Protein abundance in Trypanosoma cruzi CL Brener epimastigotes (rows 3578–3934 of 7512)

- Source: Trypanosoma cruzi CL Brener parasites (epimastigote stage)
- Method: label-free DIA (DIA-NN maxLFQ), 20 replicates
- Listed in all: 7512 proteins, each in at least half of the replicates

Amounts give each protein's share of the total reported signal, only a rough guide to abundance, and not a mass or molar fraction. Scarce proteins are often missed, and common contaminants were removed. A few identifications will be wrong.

Sperm-tail PG-rich repeat (Tc00.1047053508461.350): 24 ppm; Uncharacterized protein (Tc00.1047053506629.150): 24 ppm; Uncharacterized protein (Tc00.1047053506933.30): 24 ppm; Uncharacterized protein (Tc00.1047053506407.100): 24 ppm; PA domain-containing protein (Tc00.1047053511165.50): 24 ppm; t-SNARE coiled-coil homology domain-containing protein (Tc00.1047053508209.159): 24 ppm; Uncharacterized protein (Tc00.1047053506627.100): 24 ppm; Uncharacterized protein (Tc00.1047053508637.120): 24 ppm; Uncharacterized protein (Tc00.1047053507625.130): 24 ppm; Uncharacterized protein (Tc00.1047053509599.60): 24 ppm; Uncharacterized protein (Tc00.1047053506737.50): 24 ppm; Leishmanolysin-like peptidase (Tc00.1047053508545.40): 24 ppm; Metallo-beta-lactamase domain-containing protein (Tc00.1047053509769.134): 24 ppm; PHD-type domain-containing protein (Tc00.1047053503847.60): 24 ppm; EF-hand domain-containing protein (Tc00.1047053503455.20): 24 ppm; CS domain-containing protein (Tc00.1047053510657.140): 24 ppm; RRM domain-containing protein (Tc00.1047053506959.110): 24 ppm; Translation initiation factor eIF2B subunit gamma (Tc00.1047053506025.40): 24 ppm; Uncharacterized protein (Tc00.1047053506041.50): 24 ppm; Uncharacterized protein (Tc00.1047053506739.160): 24 ppm; ABC transporter, putative (Tc00.1047053511021.70): 24 ppm; Dihydroorotate dehydrogenase (fumarate) (pyr4): 24 ppm; Uncharacterized protein (Tc00.1047053510303.270): 24 ppm; RanBP2-type domain-containing protein (Tc00.1047053509733.110): 24 ppm; Uncharacterized protein (Tc00.1047053510659.180): 24 ppm; Exonuclease domain-containing protein (Tc00.1047053508411.60): 24 ppm.
GTPase protein, putative (Tc00.1047053504153.300): 24 ppm; DNA-directed RNA polymerase RBP11-like dimerisation domain-containing protein (Tc00.1047053507467.94): 24 ppm; Mitogen-activated protein kinase (Tc00.1047053504167.30): 24 ppm; Uncharacterized protein (Tc00.1047053506887.20): 24 ppm; Uncharacterized protein (Tc00.1047053503669.20): 24 ppm; Uncharacterized protein (Tc00.1047053504867.30): 24 ppm; Uncharacterized protein (Tc00.1047053507047.70): 24 ppm; Uncharacterized protein (Tc00.1047053510887.70): 24 ppm; Tectonic-1-3 N-terminal domain-containing protein (Tc00.1047053509751.20): 24 ppm; 2,3-bisphosphoglycerate-independent phosphoglycerate mutase, putative (Tc00.1047053511017.20): 24 ppm; Mitochondrial carrier protein, putative (Tc00.1047053504109.70): 24 ppm; Uncharacterized protein (Tc00.1047053504109.100): 24 ppm; Uncharacterized protein (Tc00.1047053510963.80): 24 ppm; Uncharacterized protein (Tc00.1047053503555.50): 24 ppm; Abnormal spindle-like microcephaly-associated protein ASH domain-containing protein (Tc00.1047053509173.9): 24 ppm; Uncharacterized protein (Tc00.1047053510823.40): 24 ppm; Metallo-beta-lactamase-like protein, putative (Tc00.1047053504427.240): 24 ppm; CDP-diacylglycerol--glycerol-3-phosphate 3-phosphatidyltransferase (Tc00.1047053511395.20): 24 ppm; 5'-3' exonuclease XRNB, putative (Tc00.1047053507087.80): 24 ppm; Coatomer subunit beta' (Tc00.1047053506815.30): 24 ppm; Retrotransposon hot spot (RHS) protein, putative (Tc00.1047053508479.80): 24 ppm; Damage-specific DNA binding protein, putative (Tc00.1047053510643.130): 24 ppm; Exportin-1 (Tc00.1047053511725.150): 24 ppm; CrcB-like protein (Tc00.1047053508931.40): 24 ppm; Soluble N-ethylmaleimide sensitive factor (NSF) attachment protein, putative (Tc00.1047053508405.90): 24 ppm; Uncharacterized protein (Tc00.1047053509733.140): 24 ppm.
Paraflagellar rod component (Tc00.1047053508719.80): 24 ppm; ADP-ribosylation factor-like protein, putative (Tc00.1047053506009.100): 24 ppm; RNA-binding protein, putative (Tc00.1047053509999.140): 24 ppm; Kinesin-like protein (Tc00.1047053510687.94): 24 ppm; Uncharacterized protein (Tc00.1047053506625.150): 24 ppm; GAF domain-containing protein (Tc00.1047053509767.120): 24 ppm; Fungal lipase-type domain-containing protein (Tc00.1047053508413.10): 24 ppm; Anamorsin homolog 1 (Tc00.1047053511393.79/Tc00.1047053505071.119): 23 ppm; BILBO1 N-terminal domain-containing protein (Tc00.1047053504163.80): 23 ppm; Uncharacterized protein (Tc00.1047053511295.50): 23 ppm; CNNM transmembrane domain-containing protein (Tc00.1047053507993.210): 23 ppm; Deoxyhypusine synthase, putative (Tc00.1047053504119.29): 23 ppm; Uncharacterized protein (Tc00.1047053508175.180): 23 ppm; Beta propeller protein, putative (Tc00.1047053509499.20): 23 ppm; Flagellar Member 7 (Tc00.1047053509067.60): 23 ppm; Uncharacterized protein (Tc00.1047053506959.50): 23 ppm; Endo-beta-N-acetylglucosaminidase, putative (Tc00.1047053504797.80): 23 ppm; Glutaredoxin-like protein, putative (Tc00.1047053503425.20): 23 ppm; Dispersed gene family protein 1 (DGF-1), putative (Tc00.1047053507687.20): 23 ppm; Sec16 Sec23-binding domain-containing protein (Tc00.1047053509999.40): 23 ppm; C-1-tetrahydrofolate synthase, cytoplasmic, putative (Tc00.1047053508207.240): 23 ppm; EF-hand domain-containing family member C2 (Tc00.1047053506711.10): 23 ppm; Uncharacterized protein (Tc00.1047053506375.80): 23 ppm; Uncharacterized protein (Tc00.1047053511589.220): 23 ppm; Transmembrane protein (Tc00.1047053509647.26): 23 ppm; Uncharacterized protein (Tc00.1047053509161.120): 23 ppm.
Uncharacterized protein (Tc00.1047053509769.120): 23 ppm; Uncharacterized protein (Tc00.1047053510755.110): 23 ppm; VHS domain-containing protein (Tc00.1047053506155.20): 23 ppm; Histone chaperone ASF1B (Tc00.1047053503945.20): 23 ppm; Cytosolic carboxypeptidase-like protein 5 (Tc00.1047053504013.70): 23 ppm; C3H1-type domain-containing protein (Tc00.1047053507775.10): 23 ppm; NAD-dependent protein deacylase (Tc00.1047053447255.20): 23 ppm; HOOK N-terminal domain-containing protein (Tc00.1047053509059.80): 23 ppm; Uncharacterized protein (Tc00.1047053509039.10): 23 ppm; Uncharacterized protein (Tc00.1047053503885.10): 23 ppm; RecQ-mediated genome instability protein 1 (Tc00.1047053510947.20): 23 ppm; ubiquitinyl hydrolase 1 (Tc00.1047053507887.20): 23 ppm; SET domain-containing protein (Tc00.1047053506529.14): 23 ppm; ATP-dependent RNA helicase (Tc00.1047053506947.60): 23 ppm; Eukaryotic translation initiation factor, putative (Tc00.1047053508827.30): 23 ppm; SET domain-containing protein (Tc00.1047053510945.40): 23 ppm; RNA-binding protein, putative (Tc00.1047053506565.12): 23 ppm; Uncharacterized protein (Tc00.1047053511633.20): 23 ppm; Delta(14)-sterol reductase (Tc00.1047053507129.30): 23 ppm; Uncharacterized protein (Tc00.1047053506009.50): 23 ppm; Probable eukaryotic initiation factor 4A (Tc00.1047053508027.70): 23 ppm; Uncharacterized protein (Tc00.1047053507049.160): 23 ppm; mitogen-activated protein kinase kinase (Tc00.1047053504741.250): 23 ppm; Succinate dehydrogenase assembly factor 3 (Tc00.1047053506735.60): 23 ppm; Uncharacterized protein (Tc00.1047053506127.160): 23 ppm; non-specific serine/threonine protein kinase (Tc00.1047053511351.30): 23 ppm.
Transmembrane protein (Tc00.1047053510517.40): 23 ppm; Protein phosphatase (Tc00.1047053507081.50): 23 ppm; fumarate hydratase (Tc00.1047053509879.40): 23 ppm; Lipin, putative (Tc00.1047053509153.60): 23 ppm; Uncharacterized protein (Tc00.1047053511041.10): 23 ppm; Tetratricopeptide repeat domain 5 (Tc00.1047053506835.140): 23 ppm; Acyl-CoA thioesterase, putative (Tc00.1047053504149.55): 23 ppm; Glucosidase II beta subunit-like protein (Tc00.1047053509029.140): 23 ppm; Kinesin, putative (Tc00.1047053509695.150): 23 ppm; Arf-GAP domain-containing protein (Tc00.1047053508409.220): 23 ppm; CAF17 C-terminal domain-containing protein (Tc00.1047053511907.230): 23 ppm; Uncharacterized protein (Tc00.1047053511151.11): 23 ppm; Fucose kinase, putative (Tc00.1047053508375.89): 23 ppm; Uncharacterized protein (Tc00.1047053503813.10): 23 ppm; UV excision repair protein RAD23 (Tc00.1047053509669.90): 23 ppm; Uncharacterized protein (Tc00.1047053511459.60): 23 ppm; TatD related deoxyribonuclease, putative (Tc00.1047053504149.40): 23 ppm; Uncharacterized protein (Tc00.1047053510579.14): 23 ppm; RNA-editing substrate-binding complex 7 protein domain-containing protein (Tc00.1047053511507.120): 23 ppm; Uncharacterized protein (Tc00.1047053511389.40): 23 ppm; Uncharacterized protein (Tc00.1047053510421.100): 23 ppm; Uncharacterized protein (Tc00.1047053506725.20): 23 ppm; Protein arginine methyltransferase NDUFAF7 (Tc00.1047053509459.40): 23 ppm; Uncharacterized protein (Tc00.1047053504021.140): 23 ppm; Serine aminopeptidase S33 domain-containing protein (Tc00.1047053510659.10): 23 ppm; Protein kinase, putative (Tc00.1047053503635.10): 23 ppm.
BTB domain-containing protein (Tc00.1047053506755.190): 23 ppm; Amino acid tansporter (Tc00.1047053506925.500): 23 ppm; PPIase cyclophilin-type domain-containing protein (Tc00.1047053511429.20): 23 ppm; Alpha-mannosidase (Tc00.1047053506407.10): 23 ppm; c-Myc-binding protein (Tc00.1047053506883.69): 23 ppm; Uncharacterized protein (Tc00.1047053508079.10): 23 ppm; Serine/threonine-protein kinase PLK (Tc00.1047053510285.70): 23 ppm; Uncharacterized protein (Tc00.1047053508823.130): 23 ppm; GRIP domain-containing protein (Tc00.1047053511109.70): 23 ppm; Methyltransferase, putative (Tc00.1047053511269.20): 23 ppm; Nuclear movement protein, putative (Tc00.1047053507019.100): 23 ppm; LRRK2 ARM repeat domain-containing protein (Tc00.1047053509047.60): 23 ppm; p21-activated kinase 3, putative (Tc00.1047053510733.10): 23 ppm; C2 domain-containing protein (Tc00.1047053507665.10): 23 ppm; Uncharacterized protein (Tc00.1047053507023.20): 23 ppm; Uncharacterized protein (Tc00.1047053510763.60): 23 ppm; Trans-sialidase, putative (Tc00.1047053511587.90): 23 ppm; Uncharacterized protein (Tc00.1047053510301.40): 23 ppm; Inward rectifier potassium channel C-terminal domain-containing protein (Tc00.1047053511127.410): 23 ppm; Uncharacterized protein (Tc00.1047053511517.90): 23 ppm; Centrosomal protein of 19 kDa (Tc00.1047053504625.20): 23 ppm; Endonuclease/exonuclease/phosphatase domain-containing protein (Tc00.1047053509017.24): 23 ppm; Uncharacterized protein (Tc00.1047053506941.194): 23 ppm; Mechanosensitive ion channel MscS domain-containing protein (Tc00.1047053509795.40): 23 ppm; Tubulin gamma chain (Tc00.1047053511867.190): 23 ppm; Peroxisomal ATPase PEX1 (Tc00.1047053505989.74): 23 ppm.
Uncharacterized protein (Tc00.1047053504741.210): 23 ppm; Uncharacterized protein (Tc00.1047053509229.60): 23 ppm; U3 small nucleolar RNA-associated protein 25 (Tc00.1047053504213.20): 23 ppm; Guanine nucleotide-binding protein subunit beta-like protein (Tc00.1047053507709.44): 23 ppm; Unc104-like kinesin, putative (Tc00.1047053504153.150): 23 ppm; Actin-like protein, putative (Tc00.1047053509747.70): 23 ppm; Membrane-bound acid phosphatase 2 (Tc00.1047053508851.130): 23 ppm; Protein farnesyltransferase alpha subunit (Tc00.1047053503885.80): 23 ppm; Ubiquitin-like domain-containing protein (Tc00.1047053506715.40): 23 ppm; Leucine-rich repeat protein (LRRP) (Tc00.1047053511315.30): 23 ppm; Uncharacterized protein (Tc00.1047053510265.90): 22 ppm; Ribosome maturation protein SDO1/SBDS N-terminal domain-containing protein (Tc00.1047053506265.209): 22 ppm; ABC transporter, putative (Tc00.1047053509331.200): 22 ppm; CRAL-TRIO domain-containing protein (Tc00.1047053511819.40): 22 ppm; Queuine tRNA-ribosyltransferase accessory subunit 2 (Tc00.1047053511649.90): 22 ppm; E3 ubiquitin-protein ligase listerin (Tc00.1047053507669.50): 22 ppm; Small ribosomal subunit protein uS10 (Tc00.1047053508475.10): 22 ppm; Uncharacterized protein (Tc00.1047053506165.4): 22 ppm; Phosphatidate cytidylyltransferase (Tc00.1047053511237.40): 22 ppm; Uncharacterized protein (Tc00.1047053506739.30): 22 ppm; Uncharacterized protein (Tc00.1047053507105.50): 22 ppm; Importin N-terminal domain-containing protein (Tc00.1047053510329.170): 22 ppm; CCAAT-binding factor domain-containing protein (Tc00.1047053508355.160): 22 ppm; Uncharacterized protein (Tc00.1047053508659.30): 22 ppm; Uncharacterized protein (Tc00.1047053511671.100): 22 ppm; Arf-GAP domain-containing protein (Tc00.1047053510143.30): 22 ppm.
N-acetyltransferase domain-containing protein (Tc00.1047053511813.10): 22 ppm; DNA-dependent RNA polymerases, putative (Tc00.1047053511801.44): 22 ppm; LEM3 (Ligand-effect modulator 3) family / CDC50 family (Tc00.1047053507011.180): 22 ppm; Kinesin, putative (Tc00.1047053511307.10): 22 ppm; Uncharacterized protein (Tc00.1047053510659.90): 22 ppm; Intraflagellar transport protein 57/55 (Tc00.1047053507711.10): 22 ppm; Notchless homolog, putative (Tc00.1047053511075.20): 22 ppm; VASt domain-containing protein (Tc00.1047053511545.50): 22 ppm; Uncharacterized protein (Tc00.1047053506591.90): 22 ppm; Nuclear cap binding complex subunit CBP110 (Tc00.1047053503697.60): 22 ppm; Retrotransposon hot spot (RHS) protein, putative (Tc00.1047053507881.20): 22 ppm; Uncharacterized protein (Tc00.1047053445553.10): 22 ppm; Elongation factor 1-alpha (EF-1-alpha), putative (Tc00.1047053508461.130): 22 ppm; Dynein light chain roadblock (Tc00.1047053511529.259): 22 ppm; non-specific serine/threonine protein kinase (Tc00.1047053509989.10): 22 ppm; Uncharacterized protein (Tc00.1047053506435.280): 22 ppm; Uncharacterized protein (Tc00.1047053506945.250): 22 ppm; SET domain-containing protein (Tc00.1047053509459.70): 22 ppm; Uncharacterized protein (Tc00.1047053503555.20): 22 ppm; Uncharacterized protein (Tc00.1047053508879.120): 22 ppm; Trans-sialidase, putative (Tc00.1047053504479.10): 22 ppm; Actyltransferase-like protein (Tc00.1047053506181.104): 22 ppm; Uncharacterized protein (Tc00.1047053504449.14): 22 ppm; Uncharacterized protein (Tc00.1047053511445.130): 22 ppm; Superoxide dismutase, putative (Tc00.1047053511521.30): 22 ppm; Uncharacterized protein (Tc00.1047053508207.60): 22 ppm.
Serine peptidase, putative (Tc00.1047053507997.54): 22 ppm; Serine/threonine protein kinase, putative (Tc00.1047053504411.30): 22 ppm; Uncharacterized protein (Tc00.1047053508257.80): 22 ppm; VPS9 domain-containing protein (Tc00.1047053508307.160): 22 ppm; Mitochondrial exoribonuclease DSS-1, putative (Tc00.1047053506627.50): 22 ppm; Cytochrome c oxidase assembly protein COX19 (Tc00.1047053508899.100): 22 ppm; Ribosome biogenesis protein NSA1 (Tc00.1047053511479.30): 22 ppm; Vacuolar sorting protein, putative (Tc00.1047053508479.290): 22 ppm; Branchpoint-bridging protein (Tc00.1047053504079.10): 22 ppm; Inosine/uridine-preferring nucleoside hydrolase domain-containing protein (Tc00.1047053508919.50): 22 ppm; Prolyl endopeptidase-like (Tc00.1047053505939.20): 22 ppm; Uncharacterized protein (Tc00.1047053508707.40): 22 ppm; WW domain-containing protein (Tc00.1047053511661.10): 22 ppm; Uncharacterized protein (Tc00.1047053511867.160): 22 ppm; Saccharopine dehydrogenase NADP binding domain-containing protein (Tc00.1047053511691.39): 22 ppm; non-specific serine/threonine protein kinase (Tc00.1047053511661.100): 22 ppm; Uncharacterized protein (Tc00.1047053505007.30): 22 ppm; Uncharacterized protein (Tc00.1047053507787.40): 22 ppm; Uncharacterized protein (Tc00.1047053504427.30): 22 ppm; Uncharacterized protein (Tc00.1047053504105.200): 22 ppm; Guanylate cyclase domain-containing protein (Tc00.1047053509541.10): 22 ppm; Uncharacterized protein (Tc00.1047053511423.50): 22 ppm; Uncharacterized protein (Tc00.1047053506985.20): 22 ppm; Kinesin-like protein (Tc00.1047053511491.60): 22 ppm; C3H1-type domain-containing protein (Tc00.1047053506933.50): 22 ppm; Proteasome activator complex subunit 4 C-terminal domain-containing protein (Tc00.1047053510859.50): 22 ppm.
Uncharacterized protein (Tc00.1047053506465.20): 22 ppm; Uncharacterized protein (Tc00.1047053506435.250): 22 ppm; Uncharacterized protein (Tc00.1047053508199.20): 22 ppm; Mismatch repair protein MSH3, putative (Tc00.1047053508277.180): 22 ppm; DDRGK domain-containing protein 1 (Tc00.1047053508179.50): 22 ppm; Uncharacterized protein (Tc00.1047053508461.360): 22 ppm; Adenylate kinase (Tc00.1047053509789.59): 22 ppm; Microtubule-associated protein Gb4, putative (Tc00.1047053441241.10): 22 ppm; 2'-phosphotransferase (Tc00.1047053508647.250): 22 ppm; Peptide deformylase (Tc00.1047053510579.20): 22 ppm; Uncharacterized protein (Tc00.1047053506797.50): 22 ppm; Cilia-and flagella-associated protein 96 (Tc00.1047053509023.90): 22 ppm; J domain-containing protein (Tc00.1047053506135.40): 22 ppm; RRM domain-containing protein (Tc00.1047053504047.10): 22 ppm; Uncharacterized protein (Tc00.1047053510741.50): 22 ppm; C3H1-type domain-containing protein (Tc00.1047053506859.80): 22 ppm; FAM20 C-terminal domain-containing protein (Tc00.1047053510687.30): 22 ppm; Methylenetetrahydrofolate dehydrogenase-like protein, putative (Tc00.1047053511809.20): 21 ppm; J domain-containing protein (Tc00.1047053510187.330): 21 ppm; Nucleobase transporter, putative (Tc00.1047053511051.30): 21 ppm; Nucleosome assembly protein (Tc00.1047053509003.10): 21 ppm; Armadillo repeat-containing protein 1 (Tc00.1047053504137.90): 21 ppm; U1 small nuclear ribonucleoprotein, putative (Tc00.1047053511383.30): 21 ppm; C-5 sterol desaturase, putative (Tc00.1047053511895.69): 21 ppm; Uncharacterized protein (Tc00.1047053509167.130): 21 ppm; Inosine/uridine-preferring nucleoside hydrolase domain-containing protein (Tc00.1047053509507.40): 21 ppm.
Protein kinase, putative (Tc00.1047053508909.330): 21 ppm; Uncharacterized protein (Tc00.1047053511003.180): 21 ppm; Heat shock protein 70 (HSP70), putative (Tc00.1047053510155.70): 21 ppm; ATPase, putative (Tc00.1047053506789.170): 21 ppm; Uncharacterized protein (Tc00.1047053503669.10): 21 ppm; Syntaxin, putative (Tc00.1047053507001.70): 21 ppm; Uncharacterized protein (Tc00.1047053509017.60): 21 ppm; Mitochondrial carrier protein (Tc00.1047053506979.20): 21 ppm; Retrotransposon hot spot (RHS) protein, putative (Tc00.1047053511907.330): 21 ppm; Acyl-CoA binding protein, putative (Tc00.1047053511555.90): 21 ppm; Iron-sulfur cluster assembly protein, putative (Tc00.1047053507009.90): 21 ppm; Clp1 P-loop domain-containing protein (Tc00.1047053506401.240): 21 ppm; Uncharacterized protein (Tc00.1047053508349.10): 21 ppm; Uncharacterized protein (Tc00.1047053510431.20): 21 ppm; SCD domain-containing protein (Tc00.1047053506167.20): 21 ppm; Importin N-terminal domain-containing protein (Tc00.1047053511529.9): 21 ppm; Uncharacterized protein (Tc00.1047053511003.40): 21 ppm; Mitochondrial ATP-dependent zinc metallopeptidase, putative (Tc00.1047053510105.210): 21 ppm; C3H1-type domain-containing protein (Tc00.1047053506733.140): 21 ppm; Leucine-rich repeat protein (LRRP) (Tc00.1047053511817.60): 21 ppm; Proteasome regulatory non-ATPase subunit 8, putative (Tc00.1047053509649.30): 21 ppm; Ribonuclease H2 subunit B wHTH domain-containing protein (Tc00.1047053506529.310): 21 ppm; GTPase activating protein of Rab-like GTPase, putative (Tc00.1047053511523.10): 21 ppm; NADH dehydrogenase subunit NI8M (Tc00.1047053508711.30): 21 ppm; Uncharacterized protein (Tc00.1047053427789.10): 21 ppm; Uncharacterized protein (Tc00.1047053507809.80): 21 ppm.
SET domain-containing protein (Tc00.1047053504151.69): 21 ppm; Alcohol dehydrogenase-like N-terminal domain-containing protein (Tc00.1047053506627.20): 21 ppm; Uncharacterized protein (Tc00.1047053504105.60): 21 ppm; CNH domain-containing protein (Tc00.1047053507997.60): 21 ppm; Translation initiation factor eIF2B subunit beta (Tc00.1047053509569.50): 21 ppm; Uncharacterized protein (Tc00.1047053504077.30): 21 ppm; Adenosine kinase (Tc00.1047053506705.20): 21 ppm; Uncharacterized protein (Tc00.1047053511245.210): 21 ppm; Adenosine deaminase (Tc00.1047053508987.39): 21 ppm; Uncharacterized protein (Tc00.1047053511859.200): 21 ppm; Phosphatidylinositol-4-phosphate 5-Kinase, putative (Tc00.1047053509715.120): 21 ppm; Endonuclease/exonuclease/phosphatase domain-containing protein (Tc00.1047053506559.220): 21 ppm; Uncharacterized protein (Tc00.1047053511859.50): 21 ppm; Vacuolar ATP synthase subunit D, putative (Tc00.1047053509017.30): 21 ppm; DNA repair protein, putative (Tc00.1047053506925.140): 21 ppm; Uncharacterized protein (Tc00.1047053504109.130): 21 ppm; Ubiqitin hydrolase, putative (Tc00.1047053509023.120): 21 ppm; Amino acid transporter, putative (Tc00.1047053507659.20): 21 ppm; Uncharacterized protein (Tc00.1047053504009.60): 21 ppm; Uncharacterized protein (Tc00.1047053508739.80): 21 ppm; Hexosyltransferase (Tc00.1047053509863.10): 21 ppm; Dynein assembly factor 2, axonemal homolog (Tc00.1047053503939.40): 21 ppm; EF-hand domain-containing protein (Tc00.1047053507709.130): 21 ppm; TLDc domain-containing protein (Tc00.1047053509153.110): 21 ppm; Elks delta-like protein (Tc00.1047053507611.340): 21 ppm; Inosine triphosphate pyrophosphatase 2 (Tc00.1047053508307.184): 21 ppm.
Cap-specific mRNA (nucleoside-2'-O-)-methyltransferase 1 (Tc00.1047053506247.320): 21 ppm; Uncharacterized protein (Tc00.1047053506419.30): 21 ppm; Uncharacterized protein (Tc00.1047053509039.30): 21 ppm; Prokaryotic-type class I peptide chain release factors domain-containing protein (Tc00.1047053506855.120): 21 ppm; DNA-directed RNA polymerase II, putative (Tc00.1047053511277.10): 21 ppm; Uncharacterized protein (Tc00.1047053507809.50): 21 ppm; J domain-containing protein (Tc00.1047053508479.280): 21 ppm; DUF2428 domain-containing protein (Tc00.1047053507003.24): 21 ppm; Uncharacterized protein (Tc00.1047053508479.216): 21 ppm; Transport protein particle (TRAPP) component (Tc00.1047053504035.80): 21 ppm; Uncharacterized protein (Tc00.1047053511317.20): 21 ppm; Uncharacterized protein (Tc00.1047053507089.230): 21 ppm; Formin C (Tc00.1047053511393.30): 21 ppm; Deoxyhypusine hydroxylase (Tc00.1047053507615.70): 21 ppm; Mitochondrial elongation factor G, putative (Tc00.1047053506677.39): 21 ppm; Dynein axonemal assembly factor 4 (Tc00.1047053508707.120): 21 ppm; Uncharacterized protein (Tc00.1047053511693.40): 21 ppm; t-SNARE coiled-coil homology domain-containing protein (Tc00.1047053511287.100): 21 ppm; MORN repeat-containing protein (Tc00.1047053509617.40): 21 ppm; Uncharacterized protein (Tc00.1047053507603.220): 21 ppm; LEM3 (Ligand-effect modulator 3) family / CDC50 family (Tc00.1047053506757.30): 21 ppm; Ubiquitin-protein ligase (Tc00.1047053507099.40): 21 ppm; Prolyl 4-hydroxylase alpha subunit domain-containing protein (Tc00.1047053507057.40): 21 ppm; Uncharacterized protein (Tc00.1047053508741.360): 21 ppm; GDP-L-fucose synthase (Tc00.1047053511727.300): 21 ppm; 3'-phosphate/5'-hydroxy nucleic acid ligase (Tc00.1047053509641.20): 21 ppm.
Dynein heavy chain, putative (Tc00.1047053511871.4): 21 ppm; Protein Abitram (Tc00.1047053504057.21): 21 ppm; Actin-related protein 2/3 complex subunit 3 (Tc00.1047053510963.70): 21 ppm; NUP-1 protein (Tc00.1047053511133.10): 21 ppm; Small GTP-binding rab protein (Tc00.1047053507277.10): 21 ppm; Uncharacterized protein (Tc00.1047053503697.20): 21 ppm; Pre-rRNA-processing protein TSR2 (Tc00.1047053506629.20): 21 ppm; AAA+ ATPase domain-containing protein (Tc00.1047053511507.110): 21 ppm; Uncharacterized protein (Tc00.1047053508989.70): 21 ppm; Uncharacterized protein (Tc00.1047053508891.40): 21 ppm; Nucleoside transporter 1, putative (Tc00.1047053508645.40): 21 ppm; Uncharacterized protein (Tc00.1047053506931.20): 21 ppm; Uncharacterized protein (Tc00.1047053509211.20): 21 ppm; Uncharacterized protein (Tc00.1047053511215.60): 21 ppm; CSC1/OSCA1-like 7TM region domain-containing protein (Tc00.1047053511217.130): 21 ppm; Phosphatidylinositol-4-phosphate 5-kinase alpha, putative (Tc00.1047053504057.104): 21 ppm; Uncharacterized protein (Tc00.1047053508647.80): 21 ppm; Mannosyltransferase-like protein, putative (Tc00.1047053509125.10): 20 ppm; Glycogenin glucosyltransferase (Tc00.1047053508027.60): 20 ppm.